Title: Polypeptide N-acetylgalactosaminyltransferase 3 (GALNT3) in Homo sapiens

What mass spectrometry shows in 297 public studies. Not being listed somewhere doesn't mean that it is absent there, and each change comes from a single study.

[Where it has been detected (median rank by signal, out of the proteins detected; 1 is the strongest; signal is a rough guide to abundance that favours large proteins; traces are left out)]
• intestinal organoid monolayers (Homo sapiens with microbial community): no. 280 of 6300 (1 study)
• KM12C cells: no. 580 of 6800 (1 study)
• RERF-LC-KJ cells: no. 430 of 3300 (1 study)
• N/TERT-1 keratinocytes: no. 660 of 6900 (1 study)
• SU.86.86 cells: no. 750 of 7900 (1 study)
• KM12SM cells: no. 760 of 6700 (1 study)
• BxPC-3 cells: no. 560 of 3400 (2 studies)
• prostate cancer organoids: no. 870 of 7100 (1 study)
• Capan-2 cells: no. 760 of 4900 (1 study)
• anterior lens capsule: no. 820 of 5500 (1 study)
• bile duct: no. 750 of 4600 (1 study)
• Calu-3 cells: no. 1000 of 7400 (2 studies, 730 to 1300)
• urothelial tumor cells: no. 750 of 3700 (1 study)
• low-grade serous ovarian cancer cells: no. 720 of 3400 (1 study)
• OE33 cells: no. 950 of 4600 (2 studies, 750 to 1200)
• H441 cells: no. 1300 of 7600 (3 studies, 720 to 2300)
• enteroids: no. 1200 of 6300 (1 study)
• urothelial tumoroids: no. 950 of 3800 (1 study)
• OE19 cells: no. 880 of 3200 (1 study)
• exocrine pancreas parenchyma: no. 1300 of 5900 (1 study)
• metastatic pancreatic ductal adenocarcinoma tumor: no. 1400 of 7000 (1 study)
• organotypic epidermis: no. 1400 of 6700 (1 study)
• PEO1 cells: no. 1300 of 6300 (1 study)
• Calu-3 cells (Homo sapiens with Severe acute respiratory syndrome coronavirus 2): no. 1500 of 7400 (4 studies, 700 to 1800)
• Panc 10.05 cells: no. 1300 of 5500 (1 study)
• patient-derived tumoroids: no. 1500 of 6600 (1 study)
• LS1034 cells: no. 1600 of 7900 (1 study)
• NUGC-4 cells: no. 860 of 2300 (1 study)
• BT-20 cells: no. 1400 of 6000 (2 studies, 1100 to 1700)
• N/TERT keratinocytes: no. 1300 of 4700 (1 study)
• gastric cancer cell lines: no. 1600 of 7500 (1 study)
• pancreatic tumor epithelium: no. 1100 of 3200 (1 study)
• MDA-MB-415 cells: no. 1200 of 4000 (1 study)
• LNCaP AI cells: no. 1600 of 6700 (1 study)
• keratinocytes: no. 1300 of 4200 (5 studies, 850 to 2400)
• intestinal epithelial cell monolayers: no. 1400 of 5500 (1 study)
• pancreatic islets: no. 1400 of 4700 (1 study)
• GP2d cells: no. 1600 of 6200 (1 study)
• HT-29 cells: no. 1800 of 7100 (6 studies, 910 to 4900)
• colorectal tumor: no. 1700 of 6100 (3 studies, 1600 to 2200)
• HPAC cells: no. 1400 of 4300 (2 studies, 1200 to 1600)
• craniopharyngioma: no. 1600 of 5300 (1 study)
• colon mucosa: no. 1300 of 3700 (4 studies, 1000 to 1800)
• SCC13 cells: no. 1400 of 4400 (1 study)
• bronchial epithelial cells: no. 1500 of 4600 (2 studies, 940 to 2000)
• BPH1 cells: no. 880 of 1600 (1 study)
• EBC-1 cells: no. 1900 of 7100 (1 study)
• VCaP cells: no. 1800 of 6300 (2 studies, 1300 to 2200)
• colon: no. 1500 of 4400 (4 studies, 1300 to 2700)
• jejunal enteroids: no. 1900 of 6700 (1 study)
• prostate tumor orthograft (Homo sapiens with Mus musculus): no. 1200 of 2700 (1 study)
• Hs 578T cells: no. 1700 of 5800 (1 study)
• esophagus: no. 1800 of 5900 (2 studies)
• SCaBER cells: no. 1700 of 5400 (1 study)
• KM12 cells: no. 1700 of 5500 (2 studies, 1600 to 1900)
• A431 cells: no. 2100 of 7900 (3 studies, 1500 to 2500)
• proximal tubular epithelial cells: no. 1900 of 6400 (1 study)
• urothelial cells (Homo sapiens with BK polyomavirus): no. 2100 of 7500 (1 study)
• HaCaT cells: no. 1800 of 5800 (5 studies, 1100 to 4800)
• transplanted colon organoids: no. 1600 of 4700 (1 study)
• NCI-H1568 cells: no. 2000 of 7200 (1 study)
• cultured breast cell line: no. 2000 of 6900 (1 study)
• urothelial cells: no. 2100 of 7500 (1 study)
• HPAF-II cells: no. 1500 of 3800 (2 studies)
• bronchial epithelial cells (Homo sapiens with Severe acute respiratory syndrome coronavirus 2): no. 1800 of 5400 (1 study)
• NCI-H929 cells: no. 2300 of 8500 (1 study)
• colon goblet cells: no. 2000 of 6800 (1 study)
• HMC3 cells: no. 2200 of 8100 (2 studies, 1700 to 2700)
• OVCAR-3 cells: no. 2300 of 8700 (2 studies, 260 to 4400)
• esophageal epithelium: no. 1300 of 2500 (1 study)
• tear fluid: no. 1300 of 2700 (4 studies, 470 to 1600)
• SCC-25 cells: no. 1500 of 3300 (1 study)
• HaCaT cells (Homo sapiens with Human alphaherpesvirus 1): no. 1900 of 5800 (1 study)
• jejunal enterocytes: no. 2000 of 6200 (1 study)
• bronchial epithelial cells (Homo sapiens with Severe acute respiratory syndrome-related coronavirus): no. 1900 of 5400 (1 study)
• Caco-2 cells: no. 1800 of 4500 (5 studies, 1400 to 2900)
• MKN45 cells: no. 1300 of 2400 (1 study)
• NIH:OVCAR-3 cells: no. 1900 of 4900 (1 study)
• sputum: no. 1300 of 2200 (2 studies, 1100 to 1400)
• SNU-C5 cells (Homo sapiens with Escherichia coli): no. 2600 of 9100 (1 study)
• HBEC3-KT cells: no. 1800 of 4600 (1 study)
• PSN1 cells: no. 2600 of 8900 (1 study)
• JSQ-3 cells: no. 1600 of 3300 (1 study)
• SW1463 cells: no. 2600 of 8600 (1 study)
• CHME3 cells: no. 1700 of 3800 (1 study)
• RT-112 cells: no. 1400 of 2600 (1 study)
• NCI-H292 cells: no. 2200 of 6000 (1 study)
• CHLA-266 cells: no. 1500 of 2700 (1 study)
• MDA-MB-468 cells: no. 2200 of 6200 (4 studies, 2000 to 2300)
• pancreatic ductal adenocarcinoma xenograft (Homo sapiens with Mus musculus): no. 1500 of 2800 (1 study)
• breast tumor: no. 2200 of 5700 (2 studies, 1600 to 2700)
• colorectal cancer organoids: no. 2300 of 6200 (3 studies, 1000 to 2300)
• MCF7 and T47D cells: no. 2500 of 7400 (1 study)
• Caco-2 cells (Homo sapiens with Severe acute respiratory syndrome coronavirus 2): no. 2100 of 5100 (4 studies, 950 to 2900)
• SNU-C5 cells: no. 2600 of 8000 (1 study)
• placenta barrier model: no. 2500 of 7000 (1 study)
• MCF10A cells: no. 2500 of 7200 (5 studies, 2100 to 5200)
• honeycomb cyst airway: no. 1800 of 3500 (1 study)
• BT-474 cells: no. 2300 of 5800 (4 studies, 980 to 4800)
• CuFi-5 cells: no. 1800 of 3700 (1 study)
• embryoid bodies: no. 2900 of 9500 (1 study)
• colon organoids: no. 2200 of 5400 (2 studies, 1200 to 3200)
• SCC61 cells: no. 1700 of 3300 (1 study)
• pancreatic tumor: no. 2800 of 8200 (2 studies, 2600 to 2900)
• LS180 cells: no. 3200 of 11000 (1 study)
• ABC-1 cells: no. 1800 of 3300 (1 study)
• amniotic fluid cells: no. 1600 of 2700 (1 study)
• MCF-7 cells: no. 2200 of 4700 (25 studies, middle half 1700 to 2700)
• pancreatic duct-like organoids: no. 2300 of 5200 (2 studies, 1500 to 3000)
• luminal progenitor cells: no. 2400 of 5800 (1 study)
• ileum: no. 1900 of 3500 (1 study)
• OKF6/TERT1 cells: no. 2000 of 4100 (1 study)
• exocrine pancreas: no. 2400 of 5800 (2 studies, 990 to 3900)
• SQ20B cells: no. 1800 of 3200 (1 study)
• KM12L4a cells: no. 2400 of 5600 (1 study)
• LNCaP cells: no. 2500 of 6000 (7 studies, 1200 to 3100)
• germinal vesicle oocytes: no. 2500 of 6000 (1 study)
• OECM-1 cells: no. 2700 of 6700 (1 study)
• podocytes: no. 1800 of 2900 (1 study)
• prostate cancer cells: no. 3000 of 8400 (2 studies, 1600 to 4500)
• MFM223 and MDA-MB-231 cells: no. 2800 of 6900 (1 study)
• HPDE cells: no. 1700 of 2500 (1 study)
• MM.1S cells: no. 3000 of 8300 (1 study)
• jejunal mucosa: no. 2700 of 6400 (1 study)
• CaOV3 cells: no. 2400 of 5000 (1 study)
• KYSE-270 cells: no. 3100 of 8300 (1 study)
• pancreas: no. 2800 of 6300 (2 studies, 1300 to 4200)
• testis: no. 2600 of 5700 (1 study)
• head and neck squamous cell carcinoma tumor: no. 3300 of 9200 (1 study)
• EGI-1 cells: no. 2700 of 5800 (1 study)
• T47D cells: no. 2200 of 3800 (3 studies, 2100 to 2900)
• liver metastasis: no. 3000 of 7000 (1 study)
• LS174T cells: no. 2500 of 4700 (2 studies, 2200 to 2800)
• limbal epithelial stem cells: no. 2300 of 4100 (1 study)
• skin organoid epidermis: no. 3100 of 7100 (1 study)
• SW1990 cells: no. 3100 of 7000 (1 study)
• 2-cell embryo: no. 2900 of 6100 (1 study)
• sperm: no. 2700 of 5000 (3 studies, 2500 to 2700)
• ovarian carcinoma: no. 2500 of 4400 (1 study)
• tumor: no. 3000 of 6200 (1 study)
• nasal epithelium ALI culture (Homo sapiens with Severe acute respiratory syndrome coronavirus 2): no. 2500 of 4300 (1 study)
• lung tumor: no. 2900 of 5700 (4 studies, 2300 to 3300)
• nasal epithelium ALI culture: no. 2600 of 4300 (1 study)
• pancreatic stroma: no. 2900 of 5300 (1 study)
• MDA-MB-231 cells: no. 3100 of 5900 (15 studies, middle half 2500 to 3700)
• SW480 cells: no. 3600 of 8000 (2 studies, 1300 to 5900)
• AGS cells: no. 3000 of 5300 (3 studies, 2800 to 5100)
• DLD-1 cells: no. 3400 of 6600 (5 studies, 1800 to 5500)
• COR-L24 cells: no. 3900 of 8500 (1 study)
• lung: no. 4000 of 8800 (3 studies, 3000 to 5900)
• nasal mucosa: no. 2700 of 4000 (1 study)
• T-REx-293 cells: no. 4100 of 8900 (1 study)
• ovarian tumor: no. 3700 of 7300 (3 studies, 2300 to 3800)
• SK-BR-3 cells: no. 3300 of 5600 (1 study)
• colorectal adenoma: no. 3200 of 5200 (2 studies, 3100 to 3200)
• HEK293 cells: no. 3800 of 7300 (9 studies, middle half 3400 to 4500)
• HCT-15 cells: no. 3300 of 5400 (1 study)
• intracellular in epithelial cells (Pseudomonas aeruginosa with Homo sapiens): no. 3000 of 4200 (1 study)
• Flp-In T-REx 293 cells: no. 4200 of 8300 (1 study)
• blood neutrophils: no. 3200 of 5000 (1 study)
• Flp-In 293 cells: no. 4000 of 7700 (1 study)
• fibroblasts: no. 4000 of 7600 (1 study)
• OVSAHO cells: no. 3300 of 5000 (1 study)
• DAOY cells: no. 4000 of 7000 (1 study)
• LM2 cells: no. 4100 of 7400 (1 study)
• KG-1 cells: no. 3700 of 6000 (1 study)
• T cells: no. 3600 of 5400 (1 study)
• embryonic stem cells: no. 4200 of 7100 (2 studies, 4100 to 4200)
• cultured cancer cells: no. 4600 of 8300 (1 study)
• HEK293 Flp-In cells: no. 4600 of 8400 (1 study)
• kidney tubular epithelial cells: no. 4800 of 9200 (1 study)
• low-grade serous ovarian carcinoma cell lines: no. 3700 of 5500 (1 study)
• JJN-3 cells: no. 4600 of 8400 (1 study)
• HCT116 cells: no. 4500 of 7900 (4 studies, 4000 to 5700)
• renal proximal tubular epithelial cells: no. 4600 of 7500 (1 study)
• induced pluripotent stem cells: no. 4600 of 7300 (5 studies, 3600 to 5200)
• NCI-H660 cells: no. 5200 of 9500 (1 study)
• BT-549 cells: no. 4500 of 7000 (1 study)
• renal proximal tubular epithelial cells (Homo sapiens with BK polyomavirus): no. 4700 of 7500 (1 study)
• giant cell tumor of bone cells: no. 4600 of 7000 (1 study)
• IMR-90 cells: no. 5000 of 8500 (1 study)
• 1BR3-hTERT cells: no. 4700 of 7400 (1 study)
• PC-3 cells: no. 4800 of 7500 (3 studies, 3400 to 5000)
• OPM-2 cells: no. 5000 of 8100 (1 study)
• mammary xenograft tumor (Homo sapiens with Mus musculus): no. 5100 of 8100 (1 study)
• LPS141 cells: no. 5500 of 8200 (1 study)
• Huh7 cells: no. 6000 of 9800 (3 studies, 3700 to 6800)
• 1321N1 cells: no. 6400 of 11000 (1 study)
• SK-MEL-28 cells: no. 7000 of 11000 (1 study)

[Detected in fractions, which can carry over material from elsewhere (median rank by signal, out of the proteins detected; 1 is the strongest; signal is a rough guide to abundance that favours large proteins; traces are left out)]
• PNT2 cells, membranes: no. 210 of 3000 (1 study)
• Caco-2 cells, membranes: no. 270 of 2600 (1 study)
• SK-BR-3 cells, membranes: no. 500 of 2500 (1 study)
• metastatic melanoma tissue, extracellular vesicles: no. 1100 of 6000 (1 study)
• 16HBE14o- cells, microvesicles: no. 880 of 3800 (1 study)
• bronchial epithelial cells, mucus: no. 1100 of 4000 (1 study)
• nasal epithelial cells, mucus: no. 1100 of 4000 (1 study)
• HBEC34-KT cells, culture medium: no. 1500 of 5000 (1 study)

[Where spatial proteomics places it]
• golgi apparatus: Flp-In 293 cells, CFBE41o- cells
• Golgi apparatus: CFBE41o- cells

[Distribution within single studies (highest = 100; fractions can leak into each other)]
• upper aerodigestive tract cancer cell lines 100, esophagus cancer cell lines 71, breast cancer cell lines 69, large intestine cancer cell lines 66, down to central nervous system cancer cell lines 11
• RERF-LC-KJ cells 100, ABC-1 cells 18
• HCC70 cells 100, HCC1954 cells 76, HCC1937 cells 67, LCC2 cells 55, down to BT-549 cells 17
• BT-20 cells 100, SUM149PT cells 92, HCC1419 cells 87, HCC38 cells 78, down to CAL-51 cells 22
• MDA-MB-468 cells 100, HCC1937 cells 71, HCC2157 cells 70, MDA-MB-231 cells 66, down to BT-549 cells 27
• HT-29 cells 100, induced pluripotent stem cells 18, RKO cells 5
• CCRF-CEM cells 100, PEER cells 82, TALL-104 cells 50, BE-13 cells 39, down to KARPAS-45 cells 5
• SU.86.86 cells 100, KYSE-270 cells 13, COR-L24 cells 9
• CAL-33 cells 100, SK-N-AS cells 19, Jurkat cells 14, HEK293T cells 12
• A431 cells 100, MCF7 cells 90, LPS141 cells 17, NCI-H1975 cells 10, down to SK-MEL-2 cells 7
• Panc 10.05 cells 100, HPAC cells 81, SW1990 cells 26
• LNCaP cells 100, MCF7 cells 46, HepG2 cells 4, RKO cells 2, down to K562 cells 1
• NIH:OVCAR-3 cells 100, CaOV3 cells 80, OVSAHO cells 40
• fractions of MDA-MB-231 cells: motile vesicles 100, large extracellular vesicles 69, blebbisomes 21, small extracellular vesicles 12

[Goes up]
• extracellular vesicles isolated from human amniotic fluid; term vs second trimester gestation: 2.4x (n=6)
• differentiated epithelial cells of human colon organoids grown in vitro vs stem cells of human colon organoids grown in vitro; differentiated cells vs stem cells: 2.2x (n=3)
• goblet cells of human colon organoids grown in vitro vs stem cells of human colon organoids grown in vitro; goblet cells vs stem cells: 1.5x (n=3)
• cultured human cells; FBL knockdown vs scrambled control, 48 h: 1.7x (n=3)
• cultured human cells; FBL knockdown vs scrambled control, 96 h: 1.8x (n=3)
• cultured human cells; STM METTL3 inhibitor vs DMSO: 1.5x (n=4)
• human HEK293 cells; ATP5F1B knockout vs wild type: 1.6x (n=3)
• human HEK293 cells; SDHA knockout vs control: 1.6x (n=3)
• CD34-positive hematopoietic stem cells from mobilized peripheral blood of healthy donors, expanded in vitro; 14 days on 2D polystyrene vs day 0: 3.5x (n=4)
• CD34-positive hematopoietic stem cells from mobilized peripheral blood of healthy donors, expanded in vitro; 14 days on 3D PDMS scaffolds vs day 0: 3.7x (n=4)
• human HT-29 colorectal adenocarcinoma cells; 50 µM mitragynine (24 h) vs DMSO vehicle: 2.5x (n=5)
• human Huh7 cells; 10 µM DUBTAC A1 (48 h) vs DMSO: 1.6x (n=3)
• human induced pluripotent stem cells differentiated into keratinocytes in culture; day 17 of differentiation vs day 0: 5.5x (n=5)
• human LNCaP prostate cancer cells grown as 3D organoids in matrix; apalutamide-resistant vs parental: 2.3x (n=4)
• human LNCaP cells; compound T (48 h) vs DMSO: 2.6x (n=3)
• human MCF-7 breast cancer cells; FGF4 (24 h) vs control: 1.6x (n=3)
• human MCF7 breast cancer cells; tamoxifen-resistant (TAMR) vs parental, both serum-starved and unstimulated: 1.6x (n=3)
• human MCF7 breast cancer cells; tamoxifen-resistant (TAMR) cells with 4-hydroxytamoxifen vs parental cells in normal medium: 1.6x (n=3)
• human MDA-MB-231 triple-negative breast cancer cells; radioresistant vs parental (radiosensitive): 2x (n=3)
• formalin-fixed paraffin-embedded pancreas tissue from people; pancreatic ductal adenocarcinoma vs normal: 2.4x (n=9)
• pancreatic cells differentiated in vitro from human embryonic stem cell line HUES8; day 59 duct-like organoids vs day 13 pancreatic progenitors: 2.8x (n=3)
• human PaTu-8902 pancreatic cancer cells; 500 nM brequinar (7 days) vs DMSO: 1.5x (n=3)
• human PaTu-8902 pancreatic cancer cells; 5 uM brequinar (7 days) vs DMSO: 1.3x (n=3)
• human PC-3 prostate cancer cells; long-term zinc treatment vs untreated: 18x (n=3)
• human PC3 cells; compound T (48 h) vs DMSO: 1.9x (n=3)
• laser-microdissected cells from formalin-fixed prostate tissue of a patient with signet ring cell carcinoma; signet ring carcinoma cells vs non-cancerous epithelial cells: 3.6x (n=3)
• human SW1222 colorectal cancer cells; hypoxia vs normoxia, both at pH 7.4: 1.9x (n=3)
• human SW1222 colorectal cancer cells; hypoxia vs normoxia, both at pH 6.4: 2.1x (n=3)
• human SW1222 colorectal cancer cells; acidic pH 6.4 vs pH 7.4, both in hypoxia: 1.7x (n=3)

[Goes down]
• human 22Rv1 prostate cancer cells vs human RWPE-1 benign prostate epithelial cells; 22Rv1 prostate cancer cells vs benign RWPE-1 cells, both in MEM: 1.6x (n=3)
• primary human brain astrocytes cultured from healthy cortical tissue; HIV-1 and SARS-CoV-2 co-infection vs mock: 1.6x (n=3)
• embryoid bodies differentiated from human hi12 iPSCs vs human hi12 induced pluripotent stem cells; embryoid bodies vs iPSCs: 3.4x (n=3)
• embryoid bodies differentiated from human H9 embryonic stem cells vs human H9 embryonic stem cells; embryoid body differentiation vs undifferentiated stem cells: 1.6x (n=3)
• microdissected parenchymal regions of pancreas from pancreatic ductal adenocarcinoma patients; neoplastic parenchyma vs histologically healthy acinar parenchyma: 1.8x (n=9)
• laser-microdissected epithelial cells from human fallopian tube lesions and high-grade serous carcinoma; STIL vs FOXJ1-negative epithelium: 2.2x (n=8)
• laser-microdissected epithelial cells from human fallopian tube lesions and high-grade serous carcinoma; invasive carcinoma vs FOXJ1-negative epithelium: 1.9x (n=6)
• human Hep3B hepatoma cells with endogenous PNPLA3 (HiBiT-tagged); PNPLA3-I148M vs wild-type PNPLA3, both treated with oleic acid for 16 h: 1.4x (n=8)
• NP-40-insoluble fraction of human IMR90 lung fibroblasts; replicative senescent vs proliferative: 1.7x (n=4)
• NP-40-insoluble fraction of human IMR90 lung fibroblasts; replicative senescent vs proliferative, both ATP-supplemented: 1.8x (n=4)
• NP-40-soluble fraction of human IMR90 lung fibroblasts; replicative senescent vs proliferative: 2x (n=4)
• NP-40-soluble fraction of human IMR90 lung fibroblasts; replicative senescent vs proliferative, both ATP-supplemented: 1.9x (n=4)
• total lysate of human IMR90 lung fibroblasts; replicative senescent vs proliferative: 1.9x (n=4)
• proliferative early-passage human IMR90 lung fibroblasts; Inflachromene (5 days) vs untreated: 2.2x (n=3)
• human hiPSC-derived Ngn2-induced neurons vs human hiPSCs; Ngn2-induced neurons (18 days) vs hiPSCs: quantified only in hiPSC (n=2)
• H9 human embryonic stem cells differentiating into induced neurons by NGN2 induction; day 1 vs day 0 of neuronal differentiation: 3x (n=2)
• H9 human embryonic stem cells differentiating into induced neurons by NGN2 induction; day 2 vs day 0 of neuronal differentiation: 5.2x (n=2)
• H9 human embryonic stem cells differentiating into induced neurons by NGN2 induction; day 4 vs day 0 of neuronal differentiation: 17x (n=2)
• H9 human embryonic stem cells differentiating into induced neurons by NGN2 induction; day 6 vs day 0 of neuronal differentiation: 39x (n=2); this study has 3 more such comparisons
• human iPSC-derived cells carrying doxycycline-inducible NGN2, cultured feeder-free; day 7 of neuronal induction vs undifferentiated iPSCs: quantified only in iPSC (n=3)
• human iPSC-derived cells carrying doxycycline-inducible NGN2, cultured feeder-free; day 14 of neuronal induction vs undifferentiated iPSCs: quantified only in iPSC (n=3)
• human iPSC-derived endothelial cells vs human induced pluripotent stem cells; iPSC-derived endothelial cells (day 21) vs undifferentiated iPSCs: quantified only in iPSC (n=3)
• human LNCaP cells grown in charcoal-stripped serum medium; 10 nM R1881 vs ethanol vehicle: 1.6x (n=3)
• early-stage non-small cell lung cancer tumours; large cell neuroendocrine carcinoma vs adenocarcinoma: 1.5x (n=10)
• human MKL-1 Merkel cell carcinoma cells; TA shRNA knockdown vs wild type (10 days): 1.7x (n=3)
• human RWPE-1 benign prostate epithelial cells; KSFM vs MEM culture medium in RWPE-1 cells: 1.7x (n=3)
• human SW620 colorectal adenocarcinoma cells vs human SW480 colorectal adenocarcinoma cells; SW620 vs SW480 cells: 2.2x (n=3)
• human UM-Chor1 chordoma cells expressing Cas9; TBXT-inhibiting DARPin D4 vs control DARPin E3_5, both with non-targeting sgRNA: 2.3x (n=3)
• human UM-Chor1 chordoma cells expressing Cas9; TBXT-inhibiting DARPin D4 vs control DARPin E3_5, both with IGFBP3 knockout: 2.1x (n=3)

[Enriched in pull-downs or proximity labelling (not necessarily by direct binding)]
• neutravidin pull-downs of clicked probe-labeled proteins from human epithelial cancer cells; x-alk-IAA probe with UV vs without UV: quantified only in x-alk-IAA UV (n=4)
• Strep-Tactin pull-downs from human HEK293 Jump-In cells expressing Strep-HA tagged bait; SLC6A8 wild-type pull-down vs GFP alone: 20x (n=2)
• lysosome immunoprecipitations from human 293T cells expressing tagged TMEM192; TMEM192-3xHA vs TMEM192-2xFLAG IP, in parental cells: quantified only in PAR HA LysoIP (n=4)
• lysosome immunoprecipitations from human 293T cells expressing tagged TMEM192; TMEM192-3xHA vs TMEM192-2xFLAG IP, in TECPR2 mutant cells: quantified only in MUT HA LysoIP (n=4)
• anti-HA pull-downs from human MCF-10A cells; HA-PEAK3 pull-down vs empty vector pull-down, no EGF: quantified only in PEAK3 no EGF (n=3)
• streptavidin pull-downs of newly synthesized extracellular matrix proteins from human NCI-H358 lung carcinoma cells grown in decellularized rat lung scaffolds; Ac4GalNAz-labelled pull-down vs vehicle (DMSO) pull-down: quantified only in scaffold Ac4GalNAz (n=3)

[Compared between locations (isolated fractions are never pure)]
• laser-microdissected epithelial cells from human fallopian tube lesions and high-grade serous carcinoma; FOXJ1-positive vs FOXJ1-negative epithelium: 1.8x higher (n=25)
• Homo sapiens; HT-29 cells vs iPSCs: 5.5x higher (n=3)
• extracellular vesicles from human MDA-MB-231 breast cancer cells; MoVes vs small EVs: 8.2x higher (n=3)
• Homo sapiens; ductal organoids vs exocrine tissue: 3.8x higher (n=2)
• Homo sapiens; SCC-25 cells vs HSC-6 cells: 3x higher (n=3)